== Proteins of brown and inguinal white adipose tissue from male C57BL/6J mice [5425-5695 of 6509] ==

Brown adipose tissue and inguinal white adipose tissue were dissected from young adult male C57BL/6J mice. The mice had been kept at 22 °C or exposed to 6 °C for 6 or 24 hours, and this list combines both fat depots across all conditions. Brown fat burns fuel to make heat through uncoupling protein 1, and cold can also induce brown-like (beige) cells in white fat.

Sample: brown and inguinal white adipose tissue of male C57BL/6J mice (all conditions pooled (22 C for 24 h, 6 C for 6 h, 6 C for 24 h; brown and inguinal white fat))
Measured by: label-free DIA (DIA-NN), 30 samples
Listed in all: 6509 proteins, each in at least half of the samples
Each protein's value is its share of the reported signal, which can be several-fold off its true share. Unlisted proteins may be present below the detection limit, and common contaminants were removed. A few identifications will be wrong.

Gene	Protein name	Abundance (ppm)	Found in
Prkdc	DNA-dependent protein kinase catalytic subunit	7.1	30/30
Pdzd2	PDZ domain containing 2	7.1	30/30
Rxrb	Retinoic acid receptor RXR-beta	7.1	30/30
Irak1	Interleukin-1 receptor-associated kinase 1	7.1	28/30
Pdcd11	Protein RRP5 homolog	7.1	30/30
Abi2	Abl interactor 2	7	28/30
Plekhh3	Pleckstrin homology domain-containing family H member 3	7	30/30
Clip2	CAP-Gly domain-containing linker protein 2	7	30/30
Srxn1	Sulfiredoxin-1	7	29/30
Gtf3c5	General transcription factor 3C polypeptide 5	7	30/30
Pdss2	All trans-polyprenyl-diphosphate synthase PDSS2	7	25/30
Znf385a	Zinc finger protein 385A	7	29/30
Cyth4	Cytohesin-4	7	24/30
L1cam	Neural cell adhesion molecule L1	7	30/30
Ybx2	Y-box-binding protein 2	7	30/30
Acaa1b	3-ketoacyl-CoA thiolase B, peroxisomal	7	26/30
Ubqln2	Ubiquilin-2	7	30/30
Commd1	COMM domain-containing protein 1	7	30/30
Scaf11	SR-related CTD-associated factor 11	7	28/30
Dennd4b	DENN domain-containing protein 4B	7	25/30
Nvl	Nuclear valosin-containing protein-like	7	30/30
Cul7	Cullin-7	7	28/30
Jak3	Tyrosine-protein kinase JAK3	7	27/30
Cldnd1	Claudin domain-containing protein 1	7	26/30
Eef1akmt1	EEF1A lysine methyltransferase 1	7	29/30
Wdr43	WD repeat-containing protein 43	7	30/30
Nt5dc3	5'-nucleotidase domain-containing protein 3	7	30/30
Noa1	Nitric oxide-associated protein 1	7	30/30
Epha2	Ephrin type-A receptor 2	7	29/30
Prnp	Major prion protein	7	27/30
Prkch	Protein kinase C eta type	7	29/30
Thoc7	THO complex subunit 7 homolog	7	29/30
Med23	Mediator of RNA polymerase II transcription subunit 23	6.9	26/30
Dhrsx	Polyprenol dehydrogenase	6.9	30/30
Dph2	2-(3-amino-3-carboxypropyl)histidine synthase subunit 2	6.9	30/30
Mst1r	Macrophage-stimulating protein receptor	6.9	23/30
Zdhhc17	Palmitoyltransferase ZDHHC17	6.9	27/30
Fbn2	Fibrillin-2	6.9	21/30
Cnot11	CCR4-NOT transcription complex subunit 11	6.9	30/30
Tnrc6b	Trinucleotide repeat-containing gene 6B protein	6.9	29/30
Zdhhc6	Palmitoyltransferase ZDHHC6	6.9	28/30
F5	Coagulation factor V	6.9	30/30
Dagla	Diacylglycerol lipase-alpha	6.9	28/30
gag	Gag protein	6.9	25/30
5730455P16Rik	Protein Njmu-R1	6.9	30/30
Tek	Angiopoietin-1 receptor	6.9	30/30
Tmed1	Transmembrane emp24 domain-containing protein 1	6.9	30/30
Adck5	Uncharacterized aarF domain-containing protein kinase 5	6.9	18/30
Nadsyn1	Glutamine-dependent NAD(+) synthetase	6.9	30/30
Micu3	Calcium uptake protein 3, mitochondrial	6.9	30/30
Trafd1	TRAF-type zinc finger domain-containing protein 1	6.9	24/30
Ascc3	Activating signal cointegrator 1 complex subunit 3	6.9	30/30
Qtrt2	Queuine tRNA-ribosyltransferase accessory subunit 2	6.9	30/30
Dhx38	RNA helicase	6.9	30/30
Piezo1	Piezo-type mechanosensitive ion channel component 1	6.9	30/30
Mcm6	DNA replication licensing factor MCM6	6.9	24/30
Yrdc	Threonylcarbamoyl-AMP synthase	6.8	30/30
Maged2	Melanoma-associated antigen D1	6.8	27/30
Wipf2	WAS/WASL-interacting protein family member 2	6.8	30/30
Chil3	Chitinase-like protein 3	6.8	30/30
gag-pol	Putative gag-pol protein	6.8	30/30
Daam1	Disheveled-associated activator of morphogenesis 1	6.8	30/30
Prmt3	Protein arginine N-methyltransferase 3	6.8	29/30
Obscn	Obscurin	6.8	22/30
Gimap8	GTPase IMAP family member 8	6.8	30/30
Mier1	Mesoderm induction early response protein 1	6.8	28/30
Senp7	Sentrin-specific protease 7	6.8	30/30
Rbm12	RNA-binding protein 12	6.8	30/30
Cdh19	Cadherin 19, type 2	6.8	29/30
Hdac3	Histone deacetylase 3	6.8	28/30
Siae	Sialate O-acetylesterase	6.8	28/30
Ncf1	Neutrophil cytosol factor 1	6.8	19/30
Grk3	G protein-coupled receptor kinase 3	6.8	25/30
Ctu2	Cytoplasmic tRNA 2-thiolation protein 2	6.8	30/30
Adcy9	Adenylate cyclase type 9	6.8	30/30
Eloa	Elongin-A	6.8	30/30
Meaf6	Chromatin modification-related protein MEAF6	6.8	28/30
Dnajb14	DnaJ homolog subfamily B member 14	6.8	30/30
Glce	D-glucuronyl C5-epimerase	6.8	28/30
Vipas39	Spermatogenesis-defective protein 39 homolog	6.7	30/30
Sike1	Suppressor of IKBKE 1	6.7	30/30
Micu2	Calcium uptake protein 2, mitochondrial	6.7	30/30
Saal1	Protein SAAL1	6.7	23/30
Irak3	Interleukin-1 receptor-associated kinase 3	6.7	28/30
Taf5	Transcription initiation factor TFIID subunit 5	6.7	27/30
Ttc4	Tetratricopeptide repeat protein 4	6.7	30/30
Arrdc1	Arrestin domain-containing protein 1	6.7	29/30
Rab43	Ras-related protein Rab-43	6.7	25/30
Tdrd3	Tudor domain-containing protein 3	6.7	30/30
Gk5	Glycerol kinase 5	6.7	24/30
Slc12a9	Solute carrier family 12 member 9	6.7	29/30
Alkbh7	Alpha-ketoglutarate-dependent dioxygenase alkB homolog 7, mitochondrial	6.7	22/30
Sap30bp	SAP30-binding protein	6.7	30/30
Alkbh5	RNA demethylase ALKBH5	6.7	30/30
Kirrel1	Kin of IRRE-like protein 1	6.7	28/30
Col19a1	Collagen alpha-1(XIX) chain	6.7	20/30
Morf4l1	Mortality factor 4-like protein 1	6.7	30/30
Slc27a3	Long-chain fatty acid transport protein 3	6.7	21/30
Dclk1	Serine/threonine-protein kinase DCLK1	6.6	28/30
Noc2l	Nucleolar complex protein 2 homolog	6.6	27/30
Asdurf	Asnsd1 upstream reading frame	6.6	30/30
Xrcc1	DNA repair protein XRCC1	6.6	30/30
Usp46	Ubiquitin carboxyl-terminal hydrolase 46	6.6	25/30
Mideas	Mitotic deacetylase associated SANT domain protein	6.6	29/30
Tex2	Testis-expressed protein 2	6.6	30/30
Kptn	KICSTOR complex protein kaptin	6.6	29/30
Naa38	N-alpha-acetyltransferase 38, NatC auxiliary subunit	6.6	29/30
Rabepk	Rab9 effector protein with kelch motifs	6.6	30/30
Mpdz	Multiple PDZ domain protein	6.6	30/30
Qrich1	Transcriptional regulator QRICH1	6.6	28/30
Ushbp1	Harmonin-binding protein USHBP1	6.6	30/30
Tes	Testin	6.6	30/30
Ak4	Adenylate kinase 4, mitochondrial	6.6	29/30
Fam8a1	RDD domain-containing protein	6.6	30/30
Dnase1l1	Deoxyribonuclease-1-like 1	6.6	26/30
Cnot8	CCR4-NOT transcription complex subunit 8	6.6	29/30
Apobec2	C->U-editing enzyme APOBEC-2	6.6	15/30
Ap4b1	AP-4 complex subunit beta-1	6.6	30/30
Fbxl18	Fbxl18 protein	6.6	28/30
Aven	Cell death regulator Aven	6.6	30/30
Fez2	Fasciculation and elongation protein zeta-2	6.6	30/30
Lrch4	Leucine-rich repeat and calponin homology domain-containing protein 4	6.6	27/30
Bysl	Bystin	6.5	30/30
Epb41l5	Band 4.1-like protein 5	6.5	29/30
Stard13	StAR-related lipid transfer protein 13	6.5	30/30
Nrip2	Nuclear receptor-interacting protein 2	6.5	29/30
Rbm6	RNA binding protein	6.5	29/30
Klhl9	Kelch-like protein 9	6.5	30/30
Tradd	Tumor necrosis factor receptor type 1-associated DEATH domain protein	6.5	27/30
Adar	Double-stranded RNA-specific adenosine deaminase	6.5	26/30
Tut7	Terminal uridylyltransferase 7	6.5	30/30
Dvl1	Segment polarity protein dishevelled homolog DVL-1	6.5	30/30
Prkce	Protein kinase C epsilon type	6.5	30/30
Trpv2	Transient receptor potential cation channel subfamily V member 2	6.5	27/30
Mmp3	Stromelysin-1	6.5	21/30
Rfc4	Replication factor C subunit 4	6.5	20/30
Stard3nl	STARD3 N-terminal-like protein	6.5	28/30
Itgb3	Integrin beta-3	6.5	30/30
Folh1	Glutamate carboxypeptidase 2	6.5	21/30
Sugp1	SURP and G-patch domain-containing protein 1	6.5	30/30
Dapk1	Death-associated protein kinase 1	6.5	28/30
Btk	Tyrosine-protein kinase BTK	6.5	21/30
Casp7	Caspase-7	6.5	26/30
Hdgfl2	Hepatoma-derived growth factor-related protein 2	6.5	30/30
Casp12	Caspase-12	6.5	20/30
Mea1	Male-enhanced antigen 1	6.5	29/30
Hps6	BLOC-2 complex member HPS6	6.4	28/30
Fto	Alpha-ketoglutarate-dependent dioxygenase FTO	6.4	28/30
Srpk1	SRSF protein kinase 1	6.4	30/30
Slc25a34	Solute carrier family 25 member 34	6.4	22/30
Ddx41	Probable ATP-dependent RNA helicase DDX41	6.4	30/30
Abca6	ATP-binding cassette sub-family A member 6	6.4	25/30
Nek1	Serine/threonine-protein kinase Nek1	6.4	25/30
Bltp1	Bridge-like lipid transfer protein family member 1	6.4	24/30
Rrp12	RRP12-like protein	6.4	28/30
Zfx	Zinc finger X-chromosomal protein	6.4	29/30
Dcaf6	DDB1- and CUL4-associated factor 6	6.4	30/30
Ripk3	Receptor-interacting serine/threonine-protein kinase 3	6.4	30/30
Map2k5	Dual specificity mitogen-activated protein kinase kinase 5	6.4	30/30
Usp16	Ubiquitin carboxyl-terminal hydrolase 16	6.4	30/30
1810030O07Rik	Uncharacterized protein	6.4	25/30
Hdac5	Histone deacetylase 5	6.4	30/30
Tagln3	Transgelin-3	6.4	24/30
Sdhaf2	Succinate dehydrogenase assembly factor 2, mitochondrial	6.4	24/30
Tanc1	Protein TANC1	6.4	30/30
Pals1	Protein PALS1	6.4	30/30
Hdac4	Histone deacetylase 4	6.4	29/30
Cpeb4	Cytoplasmic polyadenylation element-binding protein 4	6.3	29/30
Cdc42bpa	Serine/threonine-protein kinase MRCK alpha	6.3	30/30
Itpr3	Inositol 1,4,5-trisphosphate-gated calcium channel ITPR3	6.3	29/30
Xrcc5	X-ray repair cross-complementing protein 5	6.3	28/30
Aldh1a3	Retinaldehyde dehydrogenase 3	6.3	19/30
Tnnt2	Troponin T, cardiac muscle	6.3	18/30
Tmem175	Endosomal/lysosomal proton channel TMEM175	6.3	30/30
Abca2	ATP-binding cassette sub-family A member 2	6.3	26/30
Ptpn13	Tyrosine-protein phosphatase non-receptor type 13	6.3	27/30
Radil	Ras-associating and dilute domain-containing protein	6.3	30/30
Hpf1	Histone PARylation factor 1	6.3	30/30
Tle5	TLE family member 5	6.3	30/30
Smad3	Mothers against decapentaplegic homolog 3	6.3	30/30
Kdr	Vascular endothelial growth factor receptor 2	6.3	30/30
Slc25a48	Solute carrier family 25 member 48	6.3	17/30
Cdk19	Cyclin-dependent kinase 19	6.3	29/30
Mlx	Max-like protein X	6.2	30/30
Atg4b	Cysteine protease ATG4B	6.2	30/30
Pcid2	PCI domain-containing protein 2	6.2	29/30
Micu1	Calcium uptake protein 1, mitochondrial	6.2	30/30
Rapgef2	Rap guanine nucleotide exchange factor 2	6.2	30/30
Bdh2	Dehydrogenase/reductase SDR family member 6	6.2	23/30
Cgrrf1	Cell growth regulator with RING finger domain protein 1	6.2	30/30
Ccnt1	Cyclin-T1	6.2	30/30
Gimap1	GTPase IMAP family member 1	6.2	28/30
Phkg2	Phosphorylase b kinase gamma catalytic chain, liver/testis isoform	6.2	29/30
Rasgrp2	RAS guanyl-releasing protein 2	6.2	30/30
Utp4	U3 small nucleolar RNA-associated protein 4 homolog	6.2	30/30
Kpna2	Importin subunit alpha-1	6.2	30/30
Trim65	E3 ubiquitin-protein ligase TRIM65	6.2	30/30
LRWD1	Leucine-rich repeat and WD repeat-containing protein 1	6.2	20/30
Gramd1b	Protein Aster-B	6.2	25/30
Mapkap1	Target of rapamycin complex 2 subunit MAPKAP1	6.2	21/30
Enpp2	Autotaxin	6.2	26/30
Glb1l	Beta-galactosidase-1-like protein	6.2	19/30
Avil	Advillin	6.2	30/30
Rictor	Rapamycin-insensitive companion of mTOR	6.2	30/30
Tmub1	Transmembrane and ubiquitin-like domain-containing protein 1	6.2	30/30
Bcap29	B-cell receptor-associated protein 29	6.2	30/30
Ppm1h	Protein phosphatase 1H	6.2	30/30
Hpgd	15-hydroxyprostaglandin dehydrogenase [NAD(+)]	6.2	19/30
Bod1l	Biorientation of chromosomes in cell division protein 1-like 1	6.1	29/30
Arhgap45	Rho GTPase-activating protein 45	6.1	30/30
Utp15	U3 small nucleolar RNA-associated protein 15 homolog	6.1	30/30
Ncoa1	Nuclear receptor coactivator 1	6.1	28/30
Sgk2	Serine/threonine-protein kinase Sgk2	6.1	17/30
Igkv4-53	Immunoglobulin kappa variable 4-53	6.1	27/30
Mmp14	Matrix metalloproteinase-14	6.1	22/30
Sh3tc1	SH3 domain and tetratricopeptide repeats 1	6.1	30/30
Vti1a	Vesicle transport through interaction with t-SNAREs homolog 1A	6.1	30/30
Bcl10	B-cell lymphoma/leukemia 10	6.1	25/30
Tmod2	Tropomodulin-2	6.1	25/30
Nup210	Nuclear pore membrane glycoprotein 210	6.1	30/30
Tbc1d7	TBC1 domain family member 7	6.1	30/30
Pfdn5	Prefoldin subunit 5	6.1	30/30
Ankrd49	Ankyrin repeat domain-containing protein 49	6.1	28/30
Pigw	Glucosaminyl-phosphatidylinositol-acyltransferase PIGW	6.1	27/30
Ddx51	ATP-dependent RNA helicase DDX51	6.1	18/30
Gtf2f2	General transcription factor IIF subunit 2	6	30/30
Wdsub1	WD repeat, SAM and U-box domain-containing protein 1	6	28/30
Pdzd8	PDZ domain-containing protein 8	6	30/30
Xiap	E3 ubiquitin-protein ligase XIAP	6	30/30
Borcs5	BLOC-1-related complex subunit 5	6	26/30
Eya3	Protein phosphatase EYA3	6	30/30
Pom121	Nuclear envelope pore membrane protein POM 121	6	30/30
Jmy	Junction-mediating and -regulatory protein	6	29/30
Xpc	DNA repair protein complementing XP-C cells homolog	6	19/30
Heph	Hephaestin	6	22/30
Pex10	Peroxisome biogenesis factor 10	6	28/30
Tmem68	DGAT1/2-independent enzyme synthesizing storage lipids	6	27/30
Ints11	Integrator complex subunit 11	5.9	29/30
Acbd6	Acyl-CoA-binding domain-containing protein 6	5.9	28/30
Dido1	Death-inducer obliterator 1	5.9	30/30
Syvn1	E3 ubiquitin-protein ligase synoviolin	5.9	30/30
Phc3	Polyhomeotic-like protein 3	5.9	30/30
Tab1	TGF-beta-activated kinase 1 and MAP3K7-binding protein 1	5.9	30/30
Rbpj	Recombining binding protein suppressor of hairless	5.9	30/30
Ftsj3	pre-rRNA 2'-O-ribose RNA methyltransferase FTSJ3	5.9	30/30
Vrk3	Serine/threonine-protein kinase VRK3	5.9	30/30
Armc6	Armadillo repeat-containing protein 6	5.9	29/30
Vangl1	Vang-like protein 1	5.9	30/30
Ctdspl2	CTD small phosphatase-like protein 2	5.9	28/30
Tyk2	Non-receptor tyrosine-protein kinase TYK2	5.9	28/30
Exosc2	Exosome complex component RRP4	5.9	30/30
Tmem59	Transmembrane protein 59	5.8	30/30
Hace1	E3 ubiquitin-protein ligase HACE1	5.8	19/30
Reck	Reversion-inducing cysteine-rich protein with Kazal motifs	5.8	22/30
Mpeg1	Macrophage-expressed gene 1 protein	5.8	23/30
Fbxo42	F-box only protein 42	5.8	30/30
Capn7	Calpain-7	5.8	30/30
Adcy4	Adenylate cyclase type 4	5.8	24/30
Atp2c1	Calcium-transporting ATPase type 2C member 1	5.8	30/30
Sec14l4	SEC14-like protein 4	5.8	28/30
Rab3b	Ras-related protein Rab-3B	5.8	25/30
Pnpla7	Patatin-like phospholipase domain-containing protein 7	5.8	30/30
Rel	Proto-oncogene c-Rel	5.8	30/30
Atp4b	Potassium-transporting ATPase subunit beta	5.8	19/30
Chlsn	Cholesin	5.8	30/30
Magi1	Membrane-associated guanylate kinase, WW and PDZ domain-containing protein 1	5.8	23/30
Ccdc80	Coiled-coil domain-containing protein 80	5.8	20/30
Ppp1r1a	Protein phosphatase 1 regulatory subunit 1A	5.8	24/30
Mgrn1	E3 ubiquitin-protein ligase MGRN1	5.7	30/30
Chst12	Carbohydrate sulfotransferase 12	5.7	27/30
Prex2	Phosphatidylinositol 3,4,5-trisphosphate-dependent Rac exchanger 2 protein	5.7	27/30